## PPP1R9A Uncharacterized protein, Bos taurus

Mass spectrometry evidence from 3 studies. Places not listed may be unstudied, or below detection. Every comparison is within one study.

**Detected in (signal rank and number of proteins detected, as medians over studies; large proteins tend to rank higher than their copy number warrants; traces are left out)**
- testis; no. 1100 of 4400 (1 study)
- arcuate nucleus; no. 1200 of 4300 (1 study)
- anterior pituitary; no. 1400 of 3800 (1 study)